Chromatin-enriched proteome of mouse epiblast stem cells [1-331 of 3979]

Epiblast stem cells are derived from the post-implantation mouse epiblast and represent primed pluripotency. Compared with embryonic stem cells, they are further along toward lineage commitment. Here the cells were formaldehyde cross-linked, chromatin was enriched from nuclear pellets by SDS and urea washes, and the de-cross-linked proteins were measured by label-free mass spectrometry.

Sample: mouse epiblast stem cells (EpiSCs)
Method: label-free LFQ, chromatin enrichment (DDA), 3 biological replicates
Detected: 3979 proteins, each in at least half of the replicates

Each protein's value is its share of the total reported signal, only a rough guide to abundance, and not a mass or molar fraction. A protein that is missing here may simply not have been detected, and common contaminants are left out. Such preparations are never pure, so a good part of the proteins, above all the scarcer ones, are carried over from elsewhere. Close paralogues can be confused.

Rank	Symbol	Protein id	Protein name	Share (%)	Annotated in
1	H4c1	P62806	Histone H4	3.2	nucleus and chromosome
2	Myh9	Q8VDD5	Myosin-9	1.8	cytoplasm and cytoskeleton
3	H2bc18/H2bc4/H2bc9/…	Q64525	Histone H2B type 2-B	1.7	nucleus and chromosome
4	H2aj	Q8R1M2	Histone H2A.J	1.5	nucleus and chromosome
5	Flnb	Q80X90	Filamin-B	1.3	cytoplasm and cell cortex
6	Flna	Q8BTM8	Filamin-A	1.1	cytoplasm and cell cortex
7	Ncl	P09405	Nucleolin	1.1	nucleus and nucleolus
8	Actg1	P63260	Actin, cytoplasmic 2	0.99	cytoplasm and cytoskeleton
9	Hsp90ab1	P11499	Heat shock protein HSP 90-beta	0.96	cytoplasm and melanosome
10	Krt8	P11679	Keratin, type II cytoskeletal 8	0.9	cytoplasm and nucleus
11	H3c1	P68433	Histone H3.1	0.87	nucleus and chromosome
12	Ahnak	E9Q616	AHNAK nucleoprotein	0.86	
13	Gapdh	P16858	Glyceraldehyde-3-phosphate dehydrogenase	0.76	cytoplasm and cytosol
14	Hspa8	P63017	Heat shock cognate 71 kDa protein	0.74	cytoplasm and melanosome
15	H1-2	P15864	Histone H1.2	0.73	nucleus and chromosome
16	H2ax	P27661	Histone H2AX	0.7	nucleus and chromosome
17	Krt18	P05784	Keratin, type I cytoskeletal 18	0.69	nucleus and cytoplasm
18	Hnrnpk	P61979	Heterogeneous nuclear ribonucleoprotein K	0.68	cytoplasm and nucleus
19	Lmnb1	P14733	Lamin-B1	0.67	nucleus
20	Ddx5	Q61656	Probable ATP-dependent RNA helicase DDX5	0.63	nucleus and nucleolus
21	Npm1	Q61937	Nucleophosmin	0.62	nucleus and nucleolus
22	Eef1a1	P10126	Elongation factor 1-alpha 1	0.62	cytoplasm and nucleus
23	Hnrnpu	Q8VEK3	Heterogeneous nuclear ribonucleoprotein U	0.61	nucleus and chromosome
24	Hnrnpm	Q9D0E1	Heterogeneous nuclear ribonucleoprotein M	0.59	nucleus
25	Hnrnpa2b1	O88569	Heterogeneous nuclear ribonucleoproteins A2/B1	0.58	nucleus and nucleoplasm
26	Mybbp1a	Q7TPV4	Myb-binding protein 1A	0.56	nucleus and nucleolus
27	Trim28	Q62318	Transcription intermediary factor 1-beta	0.55	nucleus
28	Myh10	Q61879	Myosin-10	0.51	cell projection and lamellipodium
29	Cltc	Q68FD5	Clathrin heavy chain 1	0.5	cytoplasmic vesicle membrane and membrane
30	Ppia	P17742	Peptidyl-prolyl cis-trans isomerase A	0.48	cytoplasm and secreted
31	Tuba1b	P05213	Tubulin alpha-1B chain	0.48	cytoplasm and cytoskeleton
32	Hnrnpa3	Q8BG05	Heterogeneous nuclear ribonucleoprotein A3	0.45	nucleus
33	Eno1	P17182	Alpha-enolase	0.44	cytoplasm and cell membrane
34	Hnrnpa1	P49312	Heterogeneous nuclear ribonucleoprotein A1	0.44	nucleus and cytoplasm
35	Top2a	Q01320	DNA topoisomerase 2-alpha	0.43	cytoplasm and nucleus
36	Dhx9	O70133	ATP-dependent RNA helicase A	0.42	nucleus and nucleoplasm
37	Hnrnpl	G5E924	Heterogeneous nuclear ribonucleoprotein L	0.41	
38	Sfpq	Q8VIJ6	Splicing factor, proline- and glutamine-rich	0.41	nucleus and cytoplasm
39	Parp1	Q921K2	Poly [ADP-ribose] polymerase	0.4	
40	Tubb4b/Tubb4a	P68372	Tubulin beta-4B chain	0.39	cytoplasm and cytoskeleton
41	Vim	P20152	Vimentin	0.39	cytoplasm and cytoskeleton
42	Snrnp200	Q6P4T2	U5 small nuclear ribonucleoprotein 200 kDa helicase	0.39	nucleus
43	Rps27a	P62983	Ubiquitin-ribosomal protein eS31 fusion protein	0.38	cytoplasm and nucleus
44	Ptbp1	P17225	Polypyrimidine tract-binding protein 1	0.37	nucleus
45	Eef2	P58252	Elongation factor 2	0.37	cytoplasm and nucleus
46	Ddx21	Q9JIK5	Nucleolar RNA helicase 2	0.37	nucleus and nucleolus
47	Prpf8	Q99PV0	Pre-mRNA-processing-splicing factor 8	0.36	nucleus
48	Tpr	Q7M739	Nucleoprotein TPR	0.36	
49	Pkm	P52480	Pyruvate kinase PKM	0.33	cytoplasm and nucleus
50	Hsp90aa1	P07901	Heat shock protein HSP 90-alpha	0.33	nucleus and cytoplasm
51	Plec	Q9QXS1	Plectin	0.33	cytoplasm and cytoskeleton
52	Nono	Q99K48	Non-POU domain-containing octamer-binding protein	0.32	nucleus and nucleolus
53	Dync1h1	Q9JHU4	Cytoplasmic dynein 1 heavy chain 1	0.31	cytoplasm and cytoskeleton
54	H1-5	P43276	Histone H1.5	0.31	nucleus and chromosome
55	Numa1	E9Q7G0	Nuclear mitotic apparatus protein 1	0.27	nucleus and nucleoplasm
56	Matr3	Q8K310	Matrin-3	0.27	nucleus
57	Sptan1	P16546	Spectrin alpha chain, non-erythrocytic 1	0.27	cytoplasm and cytoskeleton
58	Hnrnph1	O35737	Heterogeneous nuclear ribonucleoprotein H	0.26	nucleus and nucleoplasm
59	Nup205	Q6ZQG1	MKIAA0225 protein	0.26	
60	Tln1	P26039	Talin-1	0.26	cell projection and ruffle membrane
61	Flnc	Q8VHX6	Filamin-C	0.26	cytoplasm and membrane
62	Hnrnpc	Q9Z204	Heterogeneous nuclear ribonucleoproteins C1/C2	0.26	nucleus
63	Hmgb2	P30681	High mobility group protein B2	0.25	nucleus and chromosome
64	Tkt	P40142	Transketolase	0.25	
65	Chd4	Q6PDQ2	Chromodomain-helicase-DNA-binding protein 4	0.25	nucleus and cytoplasm
66	Mcm5	P49718	DNA replication licensing factor MCM5	0.25	nucleus and chromosome
67	Supt16h	Q920B9	FACT complex subunit SPT16	0.25	nucleus and chromosome
68	Macf1	Q9QXZ0	Microtubule-actin cross-linking factor 1, isoforms 1/2/3/4	0.25	cytoplasm and cytoskeleton
69	Mcm3	P25206	DNA replication licensing factor MCM3	0.24	nucleus and chromosome
70	H1-1	P43275	Histone H1.1	0.24	nucleus and chromosome
71	Srrm2	Q8BTI8	Serine/arginine repetitive matrix protein 2	0.24	nucleus
72	Sf3b1	Q99NB9	Splicing factor 3B subunit 1	0.23	nucleus
73	Hnrnpf	Q9Z2X1	Heterogeneous nuclear ribonucleoprotein F	0.23	nucleus and nucleoplasm
74	Msh6	P54276	DNA mismatch repair protein Msh6	0.23	nucleus and chromosome
75	Mki67	E9PVX6	Proliferation marker protein Ki-67	0.23	chromosome and nucleus
76	Prdx1	P35700	Peroxiredoxin-1	0.23	cytoplasm
77	Sptbn1	Q62261	Spectrin beta chain, non-erythrocytic 1	0.22	cytoplasm and cytoskeleton
78	Rcc2	Q8BK67	Protein RCC2	0.22	nucleus and nucleolus
79	Mcm6	P97311	DNA replication licensing factor MCM6	0.22	nucleus and chromosome
80	Hmgb1	P63158	High mobility group protein B1	0.21	nucleus and cytoplasm
81	Ranbp2	Q9ERU9	E3 SUMO-protein ligase RanBP2	0.21	nucleus and nuclear pore complex
82	Fasn	P19096	Fatty acid synthase	0.21	cytoplasm and melanosome
83	Mcm7	Q61881	DNA replication licensing factor MCM7	0.2	nucleus and chromosome
84	Mcm2	P97310	DNA replication licensing factor MCM2	0.2	nucleus and chromosome
85	Fubp1	Q3TUE1	Far upstream element-binding protein 1	0.19	
86	Nop56	Q9D6Z1	Nucleolar protein 56	0.19	nucleus and nucleolus
87	Cald1	Q8VCQ8	Caldesmon 1	0.19	
88	Smarca5	Q91ZW3	SWI/SNF-related matrix-associated actin-dependent regulator of chromatin subfamily A member 5	0.19	nucleus and chromosome
89	Pdcd11	Q6NS46	Protein RRP5 homolog	0.18	nucleus and nucleolus
90	Mcm4	P49717	DNA replication licensing factor MCM4	0.18	nucleus and chromosome
91	Actn4	P57780	Alpha-actinin-4	0.18	nucleus and cytoplasm
92	Pgk1	P09411	Phosphoglycerate kinase 1	0.18	cytoplasm and cytosol
93	Vcl	Q64727	Vinculin	0.18	cell membrane and cell junction
94	Top1	Q04750	DNA topoisomerase 1	0.18	nucleus and nucleolus
95	Krt19	P19001	Keratin, type I cytoskeletal 19	0.18	
96	Eftud2	O08810	116 kDa U5 small nuclear ribonucleoprotein component	0.18	nucleus
97	Rbmxl1	Q91VM5	RNA binding motif protein, X-linked-like-1	0.18	nucleus
98	Eif4a1	P60843	Eukaryotic initiation factor 4A-I	0.17	cytoplasm and perinuclear region
99	Ddx39a	Q8VDW0	ATP-dependent RNA helicase DDX39A	0.17	nucleus and cytoplasm
100	Gtf2i	Q9ESZ8	General transcription factor II-I	0.17	cytoplasm and nucleus
101	Ywhae	P62259	14-3-3 protein epsilon	0.17	nucleus and cytoplasm
102	Khsrp	Q3U0V1	Far upstream element-binding protein 2	0.17	nucleus and cytoplasm
103	Tubb5	P99024	Tubulin beta-5 chain	0.17	cytoplasm and cytoskeleton
104	Dnmt1	P13864	DNA (cytosine-5)-methyltransferase 1	0.17	nucleus and cytoplasm
105	H2az2/H2az1	Q3THW5	Histone H2A.V	0.17	nucleus and chromosome
106	Srsf1	Q6PDM2	Serine/arginine-rich splicing factor 1	0.16	cytoplasm and nucleus
107	Msh2	P43247	DNA mismatch repair protein Msh2	0.16	nucleus and chromosome
108	Rsl1d1	Q8BVY0	Ribosomal L1 domain-containing protein 1	0.16	nucleus and nucleolus
109	Nop58	Q6DFW4	Nucleolar protein 58	0.16	nucleus and nucleolus
110	Hnrnpd	Q60668	Heterogeneous nuclear ribonucleoprotein D0	0.16	nucleus and cytoplasm
111	Ddx17	Q501J6	Probable ATP-dependent RNA helicase DDX17	0.16	nucleus and nucleolus
112	Mdn1	A2ANY6	Midasin	0.16	
113	Ssrp1	Q08943	FACT complex subunit SSRP1	0.16	nucleus and chromosome
114	Hnrnpab	Q99020	Heterogeneous nuclear ribonucleoprotein A/B	0.16	nucleus and cytoplasm
115	Fus	P56959	RNA-binding protein FUS	0.15	nucleus
116	Stip1	Q60864	Stress-induced-phosphoprotein 1	0.15	cytoplasm and nucleus
117	U2af2	P26369	Splicing factor U2AF 65 kDa subunit	0.15	nucleus
118	Eif4a3	Q91VC3	Eukaryotic initiation factor 4A-III	0.15	nucleus and cytoplasm
119	Rbm14	Q8C2Q3	RNA-binding protein 14	0.15	nucleus and nucleolus
120	Dhx15	O35286	ATP-dependent RNA helicase DHX15	0.15	nucleus and nucleolus
121	Smarcc1	P97496	SWI/SNF complex subunit SMARCC1	0.15	nucleus and cytoplasm
122	Ctnna1	P26231	Catenin alpha-1	0.14	cytoplasm and cytoskeleton
123	Pcbp2	Q61990	Poly(rC)-binding protein 2	0.14	nucleus and cytoplasm
124	Tcp1	P11983	T-complex protein 1 subunit alpha	0.14	cytoplasm and cytosol
125	G5E8M2	G5E8M2		0.14	
126	Lbr	Q3U9G9	Delta(14)-sterol reductase LBR	0.14	nucleus and cytoplasm
127	Cse1l	Q9ERK4	Exportin-2	0.14	cytoplasm and nucleus
128	Tardbp	Q921F2	TAR DNA-binding protein 43	0.14	nucleus and cytoplasm
129	Nasp	Q99MD9	Nuclear autoantigenic sperm protein	0.14	cytoplasm and nucleus
130	Pcbp1	P60335	Poly(rC)-binding protein 1	0.14	nucleus and cytoplasm
131	Tmpo	Q61033	Lamina-associated polypeptide 2, isoforms alpha/zeta	0.14	nucleus and chromosome
132	Utp20	Q5XG71	Small subunit processome component 20 homolog	0.13	nucleus and nucleolus
133	Ilf3	Q9Z1X4	Interleukin enhancer-binding factor 3	0.13	nucleus and nucleolus
134	Hspg2	Q05793	Basement membrane-specific heparan sulfate proteoglycan core protein	0.13	secreted and extracellular space
135	Xpo1	Q6P5F9	Exportin-1	0.13	cytoplasm and nucleus
136	Kpnb1	P70168	Importin subunit beta-1	0.13	cytoplasm and nucleus
137	Nop2	Q922K7	28S rRNA (cytosine-C(5))-methyltransferase	0.13	nucleus and nucleolus
138	Ran	P62827	GTP-binding nuclear protein Ran	0.13	nucleus and cytoplasm
139	Sf3b2	Q3UJB0	Splicing factor 3B subunit 2	0.13	nucleus
140	Cct3	P80318	T-complex protein 1 subunit gamma	0.13	cytoplasm
141	Cct8	P42932	T-complex protein 1 subunit theta	0.13	cytoplasm and cytoskeleton
142	Cbx3	P23198	Chromobox protein homolog 3	0.13	nucleus
143	Prmt1	Q9JIF0	Protein arginine N-methyltransferase 1	0.13	nucleus and nucleoplasm
144	Lig1	P37913	DNA ligase 1	0.13	nucleus
145	Srsf6	Q3TWW8	Serine/arginine-rich splicing factor 6	0.13	nucleus
146	Cct2	P80314	T-complex protein 1 subunit beta	0.13	cytoplasm
147	Cad	B2RQC6	Multifunctional protein CAD	0.12	cytoplasm and nucleus
148	Cul4b	A2A432	Cullin-4B	0.12	cytoplasm and nucleus
149	Ipo5	Q8BKC5	Importin-5	0.12	cytoplasm and nucleus
150	Nat10	Q8K224	RNA cytidine acetyltransferase	0.12	nucleus and nucleolus
151	Fkbp4	P30416	Peptidyl-prolyl cis-trans isomerase FKBP4	0.12	cytoplasm and cytosol
152	Nup93	Q8BJ71	Nuclear pore complex protein Nup93	0.12	nucleus and nuclear pore complex
153	Heatr1	G3X9B1	HEAT repeat-containing protein 1	0.12	
154	Anp32a	O35381	Acidic leucine-rich nuclear phosphoprotein 32 family member A	0.12	nucleus and cytoplasm
155	Ahcy	P50247	Adenosylhomocysteinase	0.12	cytoplasm and melanosome
156	Smc3	Q9CW03	Structural maintenance of chromosomes protein 3	0.12	nucleus and chromosome
157	Smarca4	Q3TKT4	SWI/SNF-related matrix-associated actin-dependent regulator of chromatin subfamily A member 4	0.12	nucleus
158	Nes	Q6P5H2	Nestin	0.12	
159	Mthfd1	Q922D8	C-1-tetrahydrofolate synthase, cytoplasmic	0.12	cytoplasm
160	Psip1	Q99JF8	PC4 and SFRS1-interacting protein	0.12	nucleus
161	Rif1	Q6PR54	Telomere-associated protein RIF1	0.12	nucleus and chromosome
162	Acly	Q91V92	ATP-citrate synthase	0.12	cytoplasm and cytosol
163	Apoe	P08226	Apolipoprotein E	0.11	secreted and extracellular space
164	H1-4	P43274	Histone H1.4	0.11	nucleus and chromosome
165	Srsf7	Q8BL97	Serine/arginine-rich splicing factor 7	0.11	nucleus and cytoplasm
166	Sf3b3	Q921M3	Splicing factor 3B subunit 3	0.11	nucleus
167	Lmna	P48678	Prelamin-A/C	0.11	nucleus and nucleoplasm
168	Smc1a	Q9CU62	Structural maintenance of chromosomes protein 1A	0.11	nucleus and chromosome
169	Ppp1ca	P62137	Serine/threonine-protein phosphatase PP1-alpha catalytic subunit	0.11	cytoplasm and nucleus
170	Tpm1	E9Q450	Tropomyosin 1, alpha	0.11	
171	Rpl7a	P12970	Large ribosomal subunit protein eL8	0.11	cytoplasm
172	Hspa4	Q61316	Heat shock 70 kDa protein 4	0.11	cytoplasm
173	Eppk1	Q8R0W0	Epiplakin	0.11	cytoplasm and cytoskeleton
174	Fbl	P35550	rRNA 2'-O-methyltransferase fibrillarin	0.11	nucleus and nucleolus
175	Cct4	P80315	T-complex protein 1 subunit delta	0.11	cytoplasm and melanosome
176	Tjp1	B9EHJ3	Zona occludens protein 1	0.11	
177	Cand1	Q6ZQ38	Cullin-associated NEDD8-dissociated protein 1	0.11	cytoplasm and nucleus
178	Hdgf	P51859	Hepatoma-derived growth factor	0.11	nucleus and cytoplasm
179	Acta1	P68134	Actin, alpha skeletal muscle	0.11	cytoplasm and cytoskeleton
180	Ruvbl1	P60122	RuvB-like 1	0.11	nucleus and nucleoplasm
181	Uba1	Q02053	Ubiquitin-like modifier-activating enzyme 1	0.11	cytoplasm and mitochondrion
182	U2af1	Q9D883	Splicing factor U2AF 35 kDa subunit	0.1	nucleus
183	Tagln	P37804	Transgelin	0.1	cytoplasm
184	Cct7	P80313	T-complex protein 1 subunit eta	0.1	cytoplasm
185	Srrt	Q99MR6	Serrate RNA effector molecule homolog	0.1	nucleus and nucleoplasm
186	Myl12a	Q6ZWQ9	Myosin, light chain 12A, regulatory, non-sarcomeric	0.1	
187	Rbm39	Q8VH51	RNA-binding protein 39	0.1	nucleus
188	Ssb	P32067	Lupus La protein homolog	0.1	nucleus
189	Vcp	Q01853	Transitional endoplasmic reticulum ATPase	0.1	cytoplasm and cytosol
190	Cct6a	P80317	T-complex protein 1 subunit zeta	0.1	cytoplasm
191	Srsf2	Q62093	Serine/arginine-rich splicing factor 2	0.1	nucleus and nucleoplasm
192	Smc2	Q8CG48	Structural maintenance of chromosomes protein 2	0.1	nucleus and cytoplasm
193	Ddx46	Q569Z5	Probable ATP-dependent RNA helicase DDX46	0.1	nucleus and cajal body
194	Cct5	P80316	T-complex protein 1 subunit epsilon	0.1	cytoplasm and cytoskeleton
195	Rrp12	Q6P5B0	RRP12-like protein	0.1	nucleus and nucleolus
196	Ddx3x	Q62167	ATP-dependent RNA helicase DDX3X	0.1	cell membrane and nucleus
197	Ruvbl2	Q9WTM5	RuvB-like 2	0.099	nucleus and nucleoplasm
198	Gmps	Q3THK7	GMP synthase [glutamine-hydrolyzing]	0.099	cytoplasm and cytosol
199	Rps3a	P97351	Small ribosomal subunit protein eS1	0.098	cytoplasm and nucleus
200	Dst	H7BX73		0.097	
201	Prpf19	Q99KP6	Pre-mRNA-processing factor 19	0.097	nucleus and nucleoplasm
202	Sf1	Q64213	Splicing factor 1	0.094	nucleus
203	Pds5a	Q6A026	Sister chromatid cohesion protein PDS5 homolog A	0.094	nucleus
204	Srsf3	P84104	Serine/arginine-rich splicing factor 3	0.093	nucleus and cytoplasm
205	Myl6	Q60605	Myosin light polypeptide 6	0.093	
206	Aldoa	P05064	Fructose-bisphosphate aldolase A	0.093	cytoplasm and myofibril
207	Bclaf1	Q8K019	Bcl-2-associated transcription factor 1	0.092	cytoplasm and nucleus
208	U2surp	Q6NV83	U2 snRNP-associated SURP motif-containing protein	0.092	nucleus
209	Acin1	Q9JIX8	Apoptotic chromatin condensation inducer in the nucleus	0.091	nucleus and nucleoplasm
210	Pfn1	P62962	Profilin-1	0.09	cytoplasm and cytoskeleton
211	Rpl4	Q9D8E6	Large ribosomal subunit protein uL4	0.09	cytoplasm
212	Igf2bp1	O88477	Insulin-like growth factor 2 mRNA-binding protein 1	0.089	nucleus and cytoplasm
213	Tnpo1	Q8BFY9	Transportin-1	0.089	cytoplasm and nucleus
214	Raly	Q64012	RNA-binding protein Raly	0.089	nucleus
215	Ddb1	Q3U1J4	DNA damage-binding protein 1	0.089	cytoplasm and nucleus
216	Ywhaz	P63101	14-3-3 protein zeta/delta	0.088	cytoplasm and melanosome
217	H1-3	P43277	Histone H1.3	0.088	nucleus and chromosome
218	Cdc5l	Q6A068	Cell division cycle 5-like protein	0.088	nucleus and cytoplasm
219	Sf3a1	Q8K4Z5	Splicing factor 3A subunit 1	0.087	nucleus
220	Nup153	E9Q3G8	Nuclear pore complex protein Nup153	0.087	nucleus and nuclear pore complex
221	Hnrnpa0	Q9CX86	Heterogeneous nuclear ribonucleoprotein A0	0.087	nucleus
222	Nolc1	E9Q5C9	Nucleolar and coiled-body phosphoprotein 1	0.086	nucleus and nucleolus
223	Smchd1	Q6P5D8	Structural maintenance of chromosomes flexible hinge domain-containing protein 1	0.086	chromosome
224	Nup155	Q99P88	Nuclear pore complex protein Nup155	0.086	nucleus and nuclear pore complex
225	Thrap3	Q569Z6	Thyroid hormone receptor-associated protein 3	0.085	nucleus and nucleoplasm
226	Hells	Q60848	Lymphocyte-specific helicase	0.085	nucleus
227	Myef2	Q8C854	Myelin expression factor 2	0.085	nucleus
228	Cbx5	Q61686	Chromobox protein homolog 5	0.084	nucleus and chromosome
229	Tcerg1	Q8CGF7	Transcription elongation regulator 1	0.084	nucleus
230	Nsun2	Q1HFZ0	RNA cytosine C(5)-methyltransferase NSUN2	0.084	nucleus and nucleolus
231	Iqgap1	Q9JKF1	Ras GTPase-activating-like protein IQGAP1	0.084	cell membrane and nucleus
232	Hcfc1	Q61191	Host cell factor 1	0.083	nucleus and cytoplasm
233	Rbbp7	Q60973	Histone-binding protein RBBP7	0.082	nucleus
234	Rps8	P62242	Small ribosomal subunit protein eS8	0.082	cytoplasm and membrane
235	Hnrnpul2	Q00PI9	Heterogeneous nuclear ribonucleoprotein U-like protein 2	0.082	nucleus
236	Ubtf	P25976	Nucleolar transcription factor 1	0.081	nucleus and nucleolus
237	Snw1	Q9CSN1	SNW domain-containing protein 1	0.081	nucleus
238	Cgn	P59242	Cingulin	0.081	cell junction and tight junction
239	Xpo5	Q924C1	Exportin-5	0.08	nucleus and cytoplasm
240	Pcna	P17918	Proliferating cell nuclear antigen	0.079	nucleus
241	Son	Q9QX47	Protein SON	0.079	nucleus
242	Hdac1	O09106	Histone deacetylase 1	0.079	nucleus
243	Gnl3	Q8CI11	Guanine nucleotide-binding protein-like 3	0.079	nucleus and nucleolus
244	Tcof1	O08784	Treacle protein	0.079	nucleus and nucleolus
245	Actn1	A1BN54	F-actin cross-linking protein	0.078	
246	Lmnb2	P21619	Lamin-B2	0.078	nucleus
247	Gtpbp4	Q99ME9	GTP-binding protein 4	0.077	nucleus and nucleolus
248	Set	Q9EQU5	Protein SET	0.076	cytoplasm and cytosol
249	Rps3	P62908	Small ribosomal subunit protein uS3	0.076	cytoplasm and nucleus
250	E9Q4S2	E9Q4S2		0.076	
251	Top2b	Q64511	DNA topoisomerase 2-beta	0.076	nucleus and nucleolus
252	Polr2a	P08775	DNA-directed RNA polymerase II subunit RPB1	0.076	nucleus and cytoplasm
253	Supt6h	Q62383	Transcription elongation factor SPT6	0.076	nucleus
254	Ddx27	Q921N6	Probable ATP-dependent RNA helicase DDX27	0.075	nucleus and nucleolus
255	Prpf6	Q91YR7	Pre-mRNA-processing factor 6	0.075	nucleus and nucleoplasm
256	Elavl1	P70372	ELAV-like protein 1	0.075	cytoplasm and nucleus
257	Dis3	Q9CSH3	Exosome complex exonuclease RRP44	0.075	cytoplasm and nucleus
258	Ddx1	Q91VR5	ATP-dependent RNA helicase DDX1	0.075	nucleus and cytoplasm
259	Rrp1b	Q91YK2	Ribosomal RNA processing protein 1 homolog B	0.074	nucleus and nucleolus
260	Pspc1	Q8R326	Paraspeckle component 1	0.074	nucleus and nucleolus
261	Cnn3	Q9DAW9	Calponin-3	0.074	
262	Utp14a	Q640M1	U3 small nucleolar RNA-associated protein 14 homolog A	0.073	nucleus and nucleolus
263	Utrn	E9Q6R7	Utrophin	0.073	
264	Afdn	Q9QZQ1	Afadin	0.073	cell junction and adherens junction
265	Hnrnpr	Q8VHM5	Heterogeneous nuclear ribonucleoprotein Q	0.072	
266	Ahctf1	Q8CJF7	Protein ELYS	0.072	chromosome and centromere
267	Tagln2	Q9WVA4	Transgelin-2	0.071	
268	Mtrex	Q9CZU3	Exosome RNA helicase MTR4	0.071	nucleus and nucleoplasm
269	Cherp	Q8CGZ0	Calcium homeostasis endoplasmic reticulum protein	0.071	cytoplasm and perinuclear region
270	Supt5h	O55201	Transcription elongation factor SPT5	0.071	nucleus
271	Arid1a	A2BH40	AT-rich interactive domain-containing protein 1A	0.071	nucleus
272	Dkc1	Q9ESX5	H/ACA ribonucleoprotein complex subunit DKC1	0.071	nucleus and nucleolus
273	Snrnp70	Q62376	U1 small nuclear ribonucleoprotein 70 kDa	0.071	nucleus and nucleoplasm
274	Ddx18	Q8K363	ATP-dependent RNA helicase DDX18	0.07	nucleus and nucleolus
275	Hspd1	P63038	60 kDa heat shock protein, mitochondrial	0.07	mitochondrion
276	Hspb1	P14602	Heat shock protein beta-1	0.07	cytoplasm and nucleus
277	Uhrf1	Q8VDF2	E3 ubiquitin-protein ligase UHRF1	0.07	nucleus
278	Smc4	Q8CG47	Structural maintenance of chromosomes protein 4	0.069	nucleus and cytoplasm
279	Puf60	Q3UEB3	Poly(U)-binding-splicing factor PUF60	0.069	nucleus
280	Eif5a	P63242	Eukaryotic translation initiation factor 5A-1	0.068	cytoplasm and nucleus
281	Rpl5	P47962	Large ribosomal subunit protein uL18	0.067	cytoplasm and nucleus
282	Pml	Q60953	Protein PML	0.067	nucleus and nucleoplasm
283	Ctnnb1	Q02248	Catenin beta-1	0.067	cytoplasm and nucleus
284	Cebpz	P53569	CCAAT/enhancer-binding protein zeta	0.067	nucleus
285	Rps9	Q6ZWN5	Small ribosomal subunit protein uS4	0.066	cytoplasm and nucleus
286	Myh14	Q6URW6	Myosin-14	0.066	
287	Anln	Q8K298	Anillin	0.066	nucleus and cytoplasm
288	Ebna1bp2	Q9D903	Probable rRNA-processing protein EBP2	0.066	nucleus and nucleolus
289	Pes1	Q9EQ61	Pescadillo homolog	0.066	nucleus and nucleolus
290	Cpsf6	Q6NVF9	Cleavage and polyadenylation specificity factor subunit 6	0.066	nucleus and nucleoplasm
291	Erh	P84089	Enhancer of rudimentary homolog	0.066	nucleus
292	Asns	Q61024	Asparagine synthetase [glutamine-hydrolyzing]	0.066	
293	Eprs1	Q8CGC7	Bifunctional glutamate/proline--tRNA ligase	0.066	cytoplasm and cytosol
294	Tra2b	P62996	Transformer-2 protein homolog beta	0.065	nucleus
295	Rpl6	P47911	Large ribosomal subunit protein eL6	0.065	cytoplasm and cytosol
296	Sall4	Q8BX22	Sal-like protein 4	0.065	cytoplasm and nucleus
297	Sart1	Q9Z315	U4/U6.U5 tri-snRNP-associated protein 1	0.065	nucleus
298	Nup133	Q8R0G9	Nuclear pore complex protein Nup133	0.064	nucleus and nuclear pore complex
299	Rpl3	P27659	Large ribosomal subunit protein uL3	0.063	nucleus and nucleolus
300	Eif3a	P23116	Eukaryotic translation initiation factor 3 subunit A	0.063	cytoplasm and cytoskeleton
301	Phgdh	Q61753	D-3-phosphoglycerate dehydrogenase	0.062	
302	Sarnp	Q9D1J3	SAP domain-containing ribonucleoprotein	0.062	nucleus
303	Pum3	Q8BKS9	Pumilio homolog 3	0.062	nucleus and nucleolus
304	Usp7	Q6A4J8	Ubiquitin carboxyl-terminal hydrolase 7	0.062	nucleus and cytoplasm
305	Dek	Q7TNV0	Protein DEK	0.062	nucleus
306	Lars1	Q8BMJ2	Leucine--tRNA ligase, cytoplasmic	0.062	cytoplasm
307	Tjp2	Q9Z0U1	Tight junction protein 2	0.061	cell junction and adherens junction
308	Smu1	Q3UKJ7	WD40 repeat-containing protein SMU1	0.061	cytoplasm and nucleus
309	Gart	Q64737	Trifunctional purine biosynthetic protein adenosine-3	0.061	
310	Apex1	P28352	DNA repair nuclease/redox regulator APEX1	0.061	nucleus and nucleolus
311	Anp32b	Q9EST5	Acidic leucine-rich nuclear phosphoprotein 32 family member B	0.061	nucleus
312	Rps11	P62281	Small ribosomal subunit protein uS17	0.061	cytoplasm and nucleus
313	Aars1	Q8BGQ7	Alanine--tRNA ligase, cytoplasmic	0.06	cytoplasm and nucleus
314	Baz1b	Q9Z277	Tyrosine-protein kinase BAZ1B	0.06	nucleus
315	Ppp2r1a	Q76MZ3	Serine/threonine-protein phosphatase 2A 65 kDa regulatory subunit A alpha isoform	0.06	cytoplasm and nucleus
316	Hspa5	P20029	Endoplasmic reticulum chaperone BiP	0.06	endoplasmic reticulum and melanosome
317	Edc4	Q3UJB9	Enhancer of mRNA-decapping protein 4	0.059	cytoplasm and p-body
318	Pabpc1	P29341	Polyadenylate-binding protein 1	0.059	cytoplasm and stress granule
319	Pnn	O35691	Pinin	0.059	nucleus and cell junction
320	Sympk	Q80X82	Symplekin	0.058	cytoplasm and cytoskeleton
321	Sugt1	Q9CX34	Protein SGT1 homolog	0.058	cytoplasm and nucleus
322	Macroh2a1	Q9QZQ8	Core histone macro-H2A.1	0.058	nucleus and chromosome
323	Hnrnpll	Q921F4	Heterogeneous nuclear ribonucleoprotein L-like	0.058	
324	Pelp1	Q9DBD5	Proline-, glutamic acid- and leucine-rich protein 1	0.058	nucleus and nucleolus
325	Ddx23	D3Z0M9	Probable ATP-dependent RNA helicase DDX23	0.058	
326	Nvl	Q9DBY8	Nuclear valosin-containing protein-like	0.058	nucleus and nucleolus
327	Tpi1	P17751	Triosephosphate isomerase	0.058	cytoplasm
328	Ik	Q9Z1M8	Protein Red	0.058	nucleus and nucleoplasm
329	Rnh1	Q91VI7	Ribonuclease inhibitor	0.058	cytoplasm and nucleus
330	Prpf40a	Q9R1C7	Pre-mRNA-processing factor 40 homolog A	0.057	nucleus
331	Hmgcs1	Q8JZK9	Hydroxymethylglutaryl-CoA synthase, cytoplasmic	0.057	cytoplasm

Core histones, nucleolin, lamin B1 and hnRNPs are present as in any chromatin preparation. Cytoskeletal proteins are unusually prominent, however: non-muscle myosin-9, filamins A and B, actin, AHNAK, plectin and the simple-epithelial keratins 8 and 18. This fits the epithelial character of epiblast-type cells, but it also means the fraction carries more cytoplasmic and cytoskeletal material than a pure chromatin prep.